# CPLX3 Complexin-3 in Homo sapiens

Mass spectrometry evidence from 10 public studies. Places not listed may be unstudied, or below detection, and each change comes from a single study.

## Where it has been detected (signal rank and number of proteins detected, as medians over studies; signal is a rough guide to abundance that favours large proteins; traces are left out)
• neural retina: #220 of 810 (1 study)
• tumor-associated macrophages: #1500 of 4700 (2 studies, 780 to 2300)
• BT-549 cells: #2700 of 7500 (1 study)
• KCNR cells: #3000 of 8700 (1 study)
• hippocampus: #2300 of 4100 (1 study)
• SK-N-BE(2) cells: #2700 of 5600 (1 study)
• SK-N-BE(2) cells (Homo sapiens with Human alphaherpesvirus 3): #3200 of 5600 (1 study)
• entorhinal cortex: #3300 of 4800 (1 study)
• prefrontal cortex: #4600 of 8500 (1 study)
• MAST109 cells: #5800 of 8700 (1 study)

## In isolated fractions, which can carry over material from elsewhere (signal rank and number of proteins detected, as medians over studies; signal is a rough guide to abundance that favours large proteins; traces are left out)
• retina, lysis buffer extract: #1100 of 4400 (1 study)